## tdcC – Threonine/serine transporter TdcC, Escherichia coli [P0AAD8]

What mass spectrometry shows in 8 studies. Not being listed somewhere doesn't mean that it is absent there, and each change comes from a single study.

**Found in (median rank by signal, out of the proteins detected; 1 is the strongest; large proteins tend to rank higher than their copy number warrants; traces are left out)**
• biofilm	no. 1500 of 2400 (1 study)

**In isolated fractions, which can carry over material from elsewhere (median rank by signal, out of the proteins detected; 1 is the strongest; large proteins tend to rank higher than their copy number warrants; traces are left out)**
• cultured cells, Tris/Triton X-100-soluble fraction	no. 210 of 820 (1 study)
• cultured cells, insoluble fraction	no. 330 of 1900 (1 study)
• cultured cells, membrane vesicles, gradient fraction 2	no. 220 of 760 (1 study)
• cultured cells, membrane vesicles, gradient fraction 3	no. 350 of 1600 (1 study)
• cultured cells, membrane vesicles, gradient fraction 4	no. 380 of 2000 (1 study)
• cultured cells, membrane vesicles, gradient fraction 5	no. 410 of 2000 (1 study)
• cultured cells, membrane vesicles, gradient fraction 6	no. 500 of 2000 (1 study)
• cultured cells, membranes	no. 510 of 2000 (1 study)
• cultured cells, membrane vesicles, gradient fraction 11	no. 550 of 1900 (1 study)

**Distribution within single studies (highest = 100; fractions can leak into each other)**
• fractions of cultured cells: membrane vesicles, gradient fraction 4 100, membrane vesicles, gradient fraction 3 84, membrane vesicles, gradient fraction 5 80, membrane vesicles, gradient fraction 2 68, down to membrane vesicles 25
• fractions of cultured cells: Tris/Triton X-100-soluble fraction 100, Tris/SDS-soluble fraction 56

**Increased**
• TMN vs water control [biofilms of Escherichia coli strain Ec223]: 6.8× (n=4)
• TMN vs water control [biofilms of Escherichia coli strain Ec723]: 6.5× (n=4)
• TMN vs water control [biofilms of Escherichia coli variant TMN_2 derived from strain Ec723]: 5.3× (n=4)
• TMN-selected variant TMN_2 vs parental strain, both water controls [biofilms of Escherichia coli variant TMN_2 derived from strain Ec1655 vs biofilms of Escherichia coli strain Ec1655]: 4.1× (n=4)

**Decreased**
• CP4-57 prophage deletion vs wild type, mid-log in LB [Escherichia coli BW25113 cultures]: 3.3× (n=3)
• ssrA deletion vs wild type, mid-log in LB [Escherichia coli BW25113 cultures]: 1.9× (n=3)
• CP4-57 prophage deletion vs wild type, both with pMW118 vector [Escherichia coli BW25113 cultures carrying the pMW118 vector]: 5.2× (n=3)
• ssrA deletion vs wild type, both with pMW118 vector [Escherichia coli BW25113 cultures carrying the pMW118 vector]: 2.4× (n=3)
• nitroxoline-resistant mutant M1 vs wild type [Escherichia coli ATCC 25922 grown to early stationary phase in Mueller-Hinton broth]: 1.7× (n=4)
• nitroxoline-resistant mutant M7 vs wild type [Escherichia coli ATCC 25922 grown to early stationary phase in Mueller-Hinton broth]: 2.3× (n=4)
• nitroxoline-resistant mutant M10 vs wild type [Escherichia coli ATCC 25922 grown to early stationary phase in Mueller-Hinton broth]: 1.9× (n=4)
• recA deletion vs wild type, both treated with ciprofloxacin [Escherichia coli ATCC 25922 cultures in LB medium]: 2.1× (n=6)
• tusA deletion vs wild type [Escherichia coli BW25113 cells grown anaerobically in LB with nitrate]: 6.5× (n=3)
• mnmA deletion vs wild type [Escherichia coli BW25113 cells grown anaerobically in LB with nitrate]: quantified only in wild type (n=3)

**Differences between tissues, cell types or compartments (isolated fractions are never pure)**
• Tris/Triton X-100-soluble fraction vs Tris-soluble fraction [Escherichia coli K-12 MG1655 cells grown in LB to early stationary phase]: quantified only in Triton-soluble (n=3)
• Tris/SDS-soluble fraction vs Tris-soluble fraction [Escherichia coli K-12 MG1655 cells grown in LB to early stationary phase]: quantified only in SDS-soluble (n=3)